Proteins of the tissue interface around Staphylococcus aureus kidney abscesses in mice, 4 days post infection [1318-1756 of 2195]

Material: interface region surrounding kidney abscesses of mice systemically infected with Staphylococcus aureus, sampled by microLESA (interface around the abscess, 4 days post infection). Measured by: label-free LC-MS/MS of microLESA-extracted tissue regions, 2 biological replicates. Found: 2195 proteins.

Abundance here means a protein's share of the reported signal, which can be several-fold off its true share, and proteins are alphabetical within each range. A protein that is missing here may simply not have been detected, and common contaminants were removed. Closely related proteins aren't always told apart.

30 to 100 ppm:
Acad9; Acbd3; Adsl; Akap13; Akr1e2; Amacr; Apbb1ip; Arfgap1; Atad2b; Bax; Bub3; Cdc42ep4; Cope; Cpsf6; Ddt; Dtd1; Eftud2; Eml2; Etf1; Fkbp15; Gatad2a; Glipr2; Gls; Gm2a; Golga5; Gstt2; Gvin1.
Gyg1; Hibch; Higd1a; Hsd17b10; Ifi47; Impdh2; Itpa; Kctd12; Lgals3bp; Lin7c; Lrrc47; Macroh2a2; Mia3; Mki67; Ndufa12; Ndufa9; Necap2; Nedd4; Nudt21; Nufip2; Otub1; Pfas; Pgm2; Picalm; Pkn2; Prep; Prpf6.
Psma2; Psma4; Ptk2; Ptpn12; Pycard; Pyroxd2; Rbbp7; Rnpep; Sel1l; Sgpl1; Sh3bp1; Shmt1; Skap2; Smap2; Snca; Srpra; Stard10; Stau1; Stom; Swap70; Syap1; Tmed5; Uchl3/Uchl4; Wnk1; Xrn2.

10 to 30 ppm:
Abat; Abcd3; Abce1; Abi1; Abracl; Acbd5; Acox3; Acss1; Actr1b; Adpgk; Adss1; Adss2; Afdn; Agps.
Aif1; Aip; Akr1b8; Akr1c19; Akr1c21; Akr7a2; Ap2b1; Ap3d1; Apeh; Api5; Apip; App; Aprt; Arg2.
Arhgap25; Arhgap45; Arpc3; Arpc5l; As3mt; Atad3a; Atg3; Atp5f1e; Atp6v1f; Atxn2; B2m; Bdh2; Bid; Birc6.
Bmp2k; Bpgm; butA from Staphylococcus aureus; Bzw2; C1qb; C1qc; C5ar1; Cad; Camk2d/Camk2a; Carmil1; Casp7; Ccdc124; Ccdc6; Cdc42bpb.
Cdc5l; Cdv3; Cebpb; Celf2; Cfi; Cfl2; Cgnl1; Chmp2b; Chordc1; Ckap5; Clns1a; Clptm1; Cmpk2; Col1a2.
Copg2; Cops2; Coq9; Cox7a2; Cpt2; Crnkl1; Cryab; Cse1l; Cth; Ctsg; Cybb; Cyfip1; Czib; Dcn.
Ddah2; Denr; Dkc1; Dnajc9; dnaK from Staphylococcus aureus; Dnm1l; Dynlrb1; Ecm1; Eif4a3; Eif5; Elmo1; Elob; Eloc; Epb41l5.
Eps8l2; Erc1; Ethe1; Exoc4; Fabp3; Farsa; Fcgr4; fda from Staphylococcus aureus; Fen1; Fermt2; Fhod1; Fkbp2; Fkbp5; Fubp3.
Fyb1; Gatad2b; Gbp7; Gclm; Gcn1; Gfpt1/Gfpt2; Gipc1; Gltp; Glyr1; Gmfg; Gmppa; Gmps; Gnas; Golga2.
Golm1; Gosr1; Grb2; Grpel1; Gys1; H2-Ab1; H2-K1/H2-D1; Hagh; Hck; Hint2; Hk2; Hmgn5; Hspa12a; Htatsf1.
Huwe1; Hykk; Ide; Idh3g; Ighv7-3; Igkc; Ik; Il1b; Il1rn; Il36g; Ilf3; Ipo5; Ist1; Isyna1.
Itih1; Itprid2; Jak1; Kgd4; Khdrbs1; Khk; Kif13b; Kif2a; Klc4; Kpna2; Kpna4; Ktn1; Larp1; ldh2 from Staphylococcus aureus.
Lgals9; Lpcat2; Lrba; Lrpap1; Map2k4; Mat2b; Mavs; Mcm3; Me2; Metap2; Mia2; Mogs; Mtarc2/Mtarc1; Mtco2.
Mustn1; Myo1f; Naalad2; Naxd; Nckap1l; Ndufb8; Ndufc2; Ndufs2; Ndufv3; Nfs1; Nolc1; Nop16; Nphs2; Nqo1.
Nras/Kras; Nt5c; Nudt19; Nup155; Ogt; Osbpl3; Osbpl8; Pacs1; Padi4; Pak1; Pals2; Parp4; Parvg; Pck1.
Pcmt1; Pdlim1; Pds5a; Pepd; Pex14; Pitpna; Plcg2; Plin2; Plin3; Plod1; Plpbp; Plxnb2; Pml; Por.
Ppat; Ppfia1; Ppm1a; Ppm1b; Ppp1r18; Ppp1r7; Ppp2r2a; Ppp4r3b/Ppp4r3a; Ppp5c; Ppp6r1; Prelp; Prkaca; Prkcd; Prpf40a.
Prpf8; Psat1; Psmb10; Psmb2; Psmc3; Psmd13; Psmd2; Psmd4; Ptgr2; Ptk2b; Ptpa; Ptpn1; Puf60; Pxn.
Pycr3; Pym1; Q6PIU9 (Uncharacterized protein FLJ45252 homolog); Qars1; Rab1b; Rab31; Rab5b; Rabl6; Rac1; Rala; Ranbp2; Ranbp9; Raver1; Rbm3.
Rcc2; Rigi; Ripk3; Ripor2; Rmdn3; Rnf213; Rpl30; Rpl32; Rpl38; Rps17; Rps6ka3; Rsf1; Rsl1d1; S100a13.
Sart3; SAUSA300_1656 from Staphylococcus aureus; Scamp2; Scarb2; Scly; Sec16a; Serpina3m; Slc22a2; Slc25a4; Slc9a1; Slfn1; Smarca4; Smarcc2; Smndc1.
Snap23; Snap29; Snrpc; Snrpd1; Snw1; Sod3; Sorbs3; Sp110; Spag9; Srm; Srp54; Srpk1; Srrm2; Srsf10.
Srsf11; Srsf5; Stam2; Strap; Stx12; Stx5; Sugt1; Sult1c2; Sumo1; Syf2; Syk; Tacc2; Tbca; Tcirg1.
Tfg; Thnsl2; Timm44; Timm9; Tjp2; Tmed4; Tmsb15l; Tmt1a; Tmx4; Tnpo1; Tor1aip1; Tppp3; Tra2b; Tsg101.
Tut7; Twf2; Txlna; Txndc12; Ube2l3; Ubqln1; Ubqln2; Ubxn1; Ufd1; Ugt3a2; Upf1; Usp14; Usp39; Usp47.
Vac14; Vamp3/Vamp2; Vnn1; Vps36; Vps4b; Vti1b; Vwf; Washc2; Xylb; Zc3h15.